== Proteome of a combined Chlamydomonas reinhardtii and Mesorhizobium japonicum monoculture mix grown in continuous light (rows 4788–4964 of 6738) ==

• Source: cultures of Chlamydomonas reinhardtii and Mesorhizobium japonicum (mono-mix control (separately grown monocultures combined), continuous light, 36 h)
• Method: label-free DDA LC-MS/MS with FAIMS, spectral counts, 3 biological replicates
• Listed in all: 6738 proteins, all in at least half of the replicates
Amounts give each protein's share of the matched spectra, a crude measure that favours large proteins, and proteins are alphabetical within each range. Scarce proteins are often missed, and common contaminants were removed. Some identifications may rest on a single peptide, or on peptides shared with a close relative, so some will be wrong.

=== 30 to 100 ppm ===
gene or accession	protein name	matched species
betB	Betaine aldehyde dehydrogenase	Mesorhizobium japonicum
CAO	Chlorophyllide a oxygenase, chloroplastic	Chlamydomonas reinhardtii
CHLRE_01g008850v5	Protein transport protein sec16	Chlamydomonas reinhardtii
CHLRE_01g026650v5	MoaB/Mog domain-containing protein	Chlamydomonas reinhardtii
CHLRE_01g034100v5	Uncharacterized protein	Chlamydomonas reinhardtii
CHLRE_01g034600v5	Uncharacterized protein	Chlamydomonas reinhardtii
CHLRE_01g041100v5	SET domain-containing protein	Chlamydomonas reinhardtii
CHLRE_01g043700v5	Misato Segment II tubulin-like domain-containing protein	Chlamydomonas reinhardtii
CHLRE_01g048100v5	Uncharacterized protein	Chlamydomonas reinhardtii
CHLRE_02g074950v5	PhoD-like phosphatase domain-containing protein	Chlamydomonas reinhardtii
CHLRE_02g087551v5	Vacuolar protein sorting-associated protein 54	Chlamydomonas reinhardtii
CHLRE_02g107750v5	Coenzyme Q-binding protein COQ10 START domain-containing protein	Chlamydomonas reinhardtii
CHLRE_02g111200v5	Uncharacterized protein	Chlamydomonas reinhardtii
CHLRE_02g111700v5	EF-hand domain-containing protein	Chlamydomonas reinhardtii
CHLRE_02g118400v5	ZCP2	Chlamydomonas reinhardtii
CHLRE_02g144100v5	Uncharacterized protein	Chlamydomonas reinhardtii
CHLRE_03g144504v5	Uncharacterized protein	Chlamydomonas reinhardtii
CHLRE_03g161750v5	Uncharacterized protein	Chlamydomonas reinhardtii
CHLRE_03g164150v5	ABC transporter domain-containing protein	Chlamydomonas reinhardtii
CHLRE_03g183300v5	CBM20 domain-containing protein	Chlamydomonas reinhardtii
CHLRE_03g186500v5	histone acetyltransferase	Chlamydomonas reinhardtii
CHLRE_03g196350v5	YchJ-like middle NTF2-like domain-containing protein	Chlamydomonas reinhardtii
CHLRE_03g204602v5	Uncharacterized protein	Chlamydomonas reinhardtii
CHLRE_03g207150v5	Amine oxidase domain-containing protein	Chlamydomonas reinhardtii
CHLRE_04g213761v5	Uncharacterized protein	Chlamydomonas reinhardtii
CHLRE_04g214350v5	DNA polymerase	Chlamydomonas reinhardtii
CHLRE_04g224400v5	ABC transporter domain-containing protein	Chlamydomonas reinhardtii
CHLRE_05g232600v5	Peptidase M11 gametolysin domain-containing protein	Chlamydomonas reinhardtii
CHLRE_05g239300v5	Uncharacterized protein	Chlamydomonas reinhardtii
CHLRE_05g240150v5	E2 ubiquitin-conjugating enzyme	Chlamydomonas reinhardtii
CHLRE_05g247300v5	Uncharacterized protein	Chlamydomonas reinhardtii
CHLRE_06g248850v5	non-specific serine/threonine protein kinase	Chlamydomonas reinhardtii
CHLRE_06g251350v5	WD repeat-containing protein 54 beta-propeller domain-containing protein	Chlamydomonas reinhardtii
CHLRE_06g252150v5	Haloacid dehalogenase-like hydrolase	Chlamydomonas reinhardtii
CHLRE_06g264400v5	SANT domain-containing protein	Chlamydomonas reinhardtii
CHLRE_06g264550v5	Uncharacterized protein	Chlamydomonas reinhardtii
CHLRE_06g267200v5	NADH:ubiquinone oxidoreductase 20,9 kD-like subunit	Chlamydomonas reinhardtii
CHLRE_06g268200v5	Uncharacterized protein	Chlamydomonas reinhardtii
CHLRE_06g270500v5	Endoglucanase	Chlamydomonas reinhardtii
CHLRE_06g271000v5	Uncharacterized protein	Chlamydomonas reinhardtii
CHLRE_06g278095v5	Nuclear GTPase SLIP-GC	Chlamydomonas reinhardtii
CHLRE_06g279250v5	WIBG Mago-binding domain-containing protein	Chlamydomonas reinhardtii
CHLRE_06g279500v5	Uncharacterized protein	Chlamydomonas reinhardtii
CHLRE_06g293000v5	DNA primase large subunit C-terminal domain-containing protein	Chlamydomonas reinhardtii
CHLRE_06g295100v5	Endonuclease/exonuclease/phosphatase domain-containing protein	Chlamydomonas reinhardtii
CHLRE_07g317300v5	non-specific serine/threonine protein kinase	Chlamydomonas reinhardtii
CHLRE_07g323650v5	Neurochondrin	Chlamydomonas reinhardtii
CHLRE_07g325700v5	SNF2 N-terminal domain-containing protein	Chlamydomonas reinhardtii
CHLRE_07g331800v5	Carbohydrate kinase PfkB domain-containing protein	Chlamydomonas reinhardtii
CHLRE_07g338300v5	Fibronectin type-III domain-containing protein	Chlamydomonas reinhardtii
CHLRE_07g346450v5	Ferredoxin	Chlamydomonas reinhardtii
CHLRE_07g348900v5	Uncharacterized protein	Chlamydomonas reinhardtii
CHLRE_07g349700v5	NAD(P)-binding domain-containing protein	Chlamydomonas reinhardtii
CHLRE_07g349950v5	TATA box binding protein associated factor (TAF) histone-like fold domain-containing protein	Chlamydomonas reinhardtii
CHLRE_07g357450v5	Uncharacterized protein	Chlamydomonas reinhardtii
CHLRE_08g368250v5	Uncharacterized protein	Chlamydomonas reinhardtii
CHLRE_08g369000v5	DUF1995 domain-containing protein	Chlamydomonas reinhardtii
CHLRE_08g372500v5	Elongator complex protein 1	Chlamydomonas reinhardtii
CHLRE_08g375650v5	Cns1/TTC4 wheel domain-containing protein	Chlamydomonas reinhardtii
CHLRE_08g377350v5	Guanylate kinase 1	Chlamydomonas reinhardtii
CHLRE_08g379000v5	Uncharacterized protein	Chlamydomonas reinhardtii
CHLRE_08g379950v5	Fe2OG dioxygenase domain-containing protein	Chlamydomonas reinhardtii
CHLRE_08g380400v5	HORMA domain-containing protein	Chlamydomonas reinhardtii
CHLRE_09g389356v5	Uncharacterized protein	Chlamydomonas reinhardtii
CHLRE_09g391912v5	Uncharacterized protein	Chlamydomonas reinhardtii
CHLRE_09g400812v5	TATA element modulatory factor 1 TATA binding domain-containing protein	Chlamydomonas reinhardtii
CHLRE_09g402404v5	EF-hand domain-containing protein	Chlamydomonas reinhardtii
CHLRE_09g407900v5	S-adenosylmethionine-dependent methyltransferase domain-containing protein	Chlamydomonas reinhardtii
CHLRE_09g407950v5	Uncharacterized protein	Chlamydomonas reinhardtii
CHLRE_10g419600v5	Cyclic phosphodiesterase	Chlamydomonas reinhardtii
CHLRE_10g422450v5	Hexosyltransferase	Chlamydomonas reinhardtii
CHLRE_10g430300v5	START domain-containing protein	Chlamydomonas reinhardtii
CHLRE_10g431150v5	Centrosomal protein of 104 kDa	Chlamydomonas reinhardtii
CHLRE_10g438200v5	RanBP-type and C3HC4-type zinc finger-containing protein 1	Chlamydomonas reinhardtii
CHLRE_10g443950v5	U-box domain-containing protein	Chlamydomonas reinhardtii
CHLRE_10g457600v5	Uncharacterized protein	Chlamydomonas reinhardtii
CHLRE_10g459900v5	Fe2OG dioxygenase domain-containing protein	Chlamydomonas reinhardtii
CHLRE_10g466700v5	Uncharacterized protein	Chlamydomonas reinhardtii
CHLRE_11g467560v5	Dynein axonemal assembly factor 4	Chlamydomonas reinhardtii
CHLRE_11g479200v5	Uncharacterized protein	Chlamydomonas reinhardtii
CHLRE_12g490050v5	Sugar phosphate transporter domain-containing protein	Chlamydomonas reinhardtii
CHLRE_12g491050v5	Uncharacterized protein	Chlamydomonas reinhardtii
CHLRE_12g492200v5	PHD-type domain-containing protein	Chlamydomonas reinhardtii
CHLRE_12g503150v5	SF4 helicase domain-containing protein	Chlamydomonas reinhardtii
CHLRE_12g506900v5	tRNA pseudouridine(55) synthase	Chlamydomonas reinhardtii
CHLRE_12g509700v5	Uncharacterized protein	Chlamydomonas reinhardtii
CHLRE_12g529000v5	Uncharacterized protein	Chlamydomonas reinhardtii
CHLRE_12g530050v5	Inositol polyphosphate-related phosphatase domain-containing protein	Chlamydomonas reinhardtii
CHLRE_12g538400v5	RNA polymerase III subunit C25	Chlamydomonas reinhardtii
CHLRE_12g551850v5	NADPH-dependent diflavin oxidoreductase 1	Chlamydomonas reinhardtii
CHLRE_12g553550v5	GYF domain-containing protein	Chlamydomonas reinhardtii
CHLRE_12g555950v5	Uncharacterized protein	Chlamydomonas reinhardtii
CHLRE_12g558000v5	Uncharacterized protein	Chlamydomonas reinhardtii
CHLRE_13g564900v5	ABC transporter, multidrug resistance associated protein	Chlamydomonas reinhardtii
CHLRE_13g574800v5	Cytochrome b5 heme-binding domain-containing protein	Chlamydomonas reinhardtii
CHLRE_13g580750v5	RING-type E3 ubiquitin transferase	Chlamydomonas reinhardtii
CHLRE_13g584750v5	Methyltransferase type 11 domain-containing protein	Chlamydomonas reinhardtii
CHLRE_14g614500v5	BTB domain-containing protein	Chlamydomonas reinhardtii
CHLRE_15g636800v5	Glutathione S-transferase	Chlamydomonas reinhardtii
CHLRE_16g650500v5	ApaG domain-containing protein	Chlamydomonas reinhardtii
CHLRE_16g652950v5	Minichromosome loss protein Mcl1 middle region domain-containing protein	Chlamydomonas reinhardtii
CHLRE_16g653450v5	BAR domain-containing protein	Chlamydomonas reinhardtii
CHLRE_16g654300v5	Nucleoside diphosphate kinase 6	Chlamydomonas reinhardtii
CHLRE_16g673109v5	Acyl carrier protein	Chlamydomonas reinhardtii
CHLRE_16g673821v5	Protein kinase domain-containing protein	Chlamydomonas reinhardtii
CHLRE_16g681900v5	CpSecY	Chlamydomonas reinhardtii
CHLRE_16g683250v5	Golgi apparatus membrane protein TVP23	Chlamydomonas reinhardtii
CHLRE_16g683350v5	HotDog ACOT-type domain-containing protein	Chlamydomonas reinhardtii
CHLRE_16g683500v5	DEAD box RNA helicase	Chlamydomonas reinhardtii
CHLRE_16g684700v5	Uncharacterized protein	Chlamydomonas reinhardtii
CHLRE_16g687966v5	SAM domain-containing protein	Chlamydomonas reinhardtii
CHLRE_16g692600v5	Ubiquitin-like protease family profile domain-containing protein	Chlamydomonas reinhardtii
CHLRE_17g703850v5	Uncharacterized protein	Chlamydomonas reinhardtii
CHLRE_17g704350v5	VOC domain-containing protein	Chlamydomonas reinhardtii
CHLRE_17g719500v5	Amine oxidase domain-containing protein	Chlamydomonas reinhardtii
CHLRE_17g720550v5	DUF1990 domain-containing protein	Chlamydomonas reinhardtii
CHLRE_17g731350v5	Uncharacterized protein	Chlamydomonas reinhardtii
CHLRE_17g734150v5	TIP41-like protein	Chlamydomonas reinhardtii
CHLRE_17g738850v5	GYF domain-containing protein	Chlamydomonas reinhardtii
CHLRE_17g740750v5	Uncharacterized protein	Chlamydomonas reinhardtii
CHLRE_18g748797v5	Methyltransferase domain-containing protein	Chlamydomonas reinhardtii
CHLRE_19g750397v5	Peptidoglycan binding-like domain-containing protein	Chlamydomonas reinhardtii
CHLRE_36g759597v5	RING-type domain-containing protein	Chlamydomonas reinhardtii
dadA2	D-amino acid dehydrogenase 2	Mesorhizobium japonicum
efp1	Elongation factor P 1	Mesorhizobium japonicum
ftsK	DNA translocase FtsK	Mesorhizobium japonicum
moaA	GTP 3',8-cyclase	Mesorhizobium japonicum
murG	UDP-N-acetylglucosamine--N-acetylmuramyl-(pentapeptide) pyrophosphoryl-undecaprenol N-acetylglucosamine transferase	Mesorhizobium japonicum
queC1	7-cyano-7-deazaguanine synthase 1	Mesorhizobium japonicum
WP_010909114.1	ABC transporter substrate-binding protein	Mesorhizobium japonicum
WP_010909299.1	MFS transporter	Mesorhizobium japonicum
WP_010909354.1	Bax inhibitor-1/YccA family protein	Mesorhizobium japonicum
WP_010909355.1	aldose 1-epimerase family protein	Mesorhizobium japonicum
WP_010909483.1	tRNA dihydrouridine(20/20a) synthase DusA	Mesorhizobium japonicum
WP_010909828.1	sugar ABC transporter substrate-binding protein	Mesorhizobium japonicum
WP_010909899.1	iron-sulfur cluster insertion protein ErpA	Mesorhizobium japonicum
WP_010910047.1	homocysteine S-methyltransferase family protein	Mesorhizobium japonicum
WP_010910118.1	precorrin-8X methylmutase	Mesorhizobium japonicum
WP_010910182.1	precorrin-6A synthase (deacetylating)	Mesorhizobium japonicum
WP_010910263.1	cystathionine gamma-lyase	Mesorhizobium japonicum
WP_010910278.1	alanine racemase	Mesorhizobium japonicum
WP_010910636.1	hypothetical protein	Mesorhizobium japonicum
WP_010910772.1	sugar ABC transporter substrate-binding protein	Mesorhizobium japonicum
WP_010910862.1	type VI secretion system-associated FHA domain protein TagH	Mesorhizobium japonicum
WP_010911191.1	3-hydroxyacyl-CoA dehydrogenase	Mesorhizobium japonicum
WP_010911457.1	purine-nucleoside phosphorylase	Mesorhizobium japonicum
WP_010911878.1	GAF domain-containing protein	Mesorhizobium japonicum
WP_010911967.1	5-(carboxyamino)imidazole ribonucleotide synthase	Mesorhizobium japonicum
WP_010912159.1	primosomal protein N'	Mesorhizobium japonicum
WP_010912161.1	DNA translocase FtsK	Mesorhizobium japonicum
WP_010912240.1	glutamine synthetase family protein	Mesorhizobium japonicum
WP_010912564.1	DNA ligase D	Mesorhizobium japonicum
WP_010912603.1	winged helix-turn-helix domain-containing tetratricopeptide repeat protein	Mesorhizobium japonicum
WP_010912842.1	sugar-binding protein	Mesorhizobium japonicum
WP_010912891.1	tetratricopeptide repeat protein	Mesorhizobium japonicum
WP_010913059.1	glycosyltransferase family 4 protein	Mesorhizobium japonicum
WP_010914077.1	CpaE family protein	Mesorhizobium japonicum
WP_010914121.1	ABC transporter permease subunit	Mesorhizobium japonicum
WP_010914176.1	response regulator FixJ	Mesorhizobium japonicum
WP_010914263.1	SDR family oxidoreductase	Mesorhizobium japonicum
WP_010914921.1	DUF427 domain-containing protein	Mesorhizobium japonicum
WP_010915534.1	D-TA family PLP-dependent enzyme	Mesorhizobium japonicum
WP_044547812.1	Sec-independent protein translocase protein TatB	Mesorhizobium japonicum
WP_044548122.1	VOC family protein	Mesorhizobium japonicum
WP_044548145.1	ATP-binding protein	Mesorhizobium japonicum
WP_044548334.1	sugar ABC transporter ATP-binding protein	Mesorhizobium japonicum
WP_044548631.1	2-dehydro-3-deoxygalactonokinase	Mesorhizobium japonicum
WP_044548801.1	propionyl-CoA synthetase	Mesorhizobium japonicum
WP_044548826.1	FAD-dependent oxidoreductase	Mesorhizobium japonicum
WP_044548883.1	CpaD family pilus assembly protein	Mesorhizobium japonicum
WP_044549911.1	YbaY family lipoprotein	Mesorhizobium japonicum
WP_044550518.1	patatin family protein	Mesorhizobium japonicum
WP_044552119.1	adenosylmethionine--8-amino-7-oxononanoate transaminase	Mesorhizobium japonicum
WP_080512080.1	MBL fold metallo-hydrolase	Mesorhizobium japonicum
WP_157865969.1	3-hydroxybutyrate dehydrogenase	Mesorhizobium japonicum
WP_244420769.1	response regulator	Mesorhizobium japonicum
xseA	Exodeoxyribonuclease 7 large subunit	Mesorhizobium japonicum